IDE (Insulin degrading enzyme), Gallus gallus [A0A1D5P4Q6]

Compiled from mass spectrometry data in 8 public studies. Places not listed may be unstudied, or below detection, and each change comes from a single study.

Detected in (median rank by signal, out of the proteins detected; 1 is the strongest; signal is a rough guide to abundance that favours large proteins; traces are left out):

* bursa of Fabricius (Gallus gallus with Reticuloendotheliosis virus)	#930 of 5600 (1 study)
* midbrain	#950 of 5800 (1 study)
* DT40 cells	#1100 of 5100 (2 studies)
* chondrogenic micromass culture	#1300 of 5900 (1 study)
* brain	#1400 of 6300 (1 study)
* embryonic fibroblasts	#910 of 2300 (1 study)
* liver	#2200 of 5300 (1 study)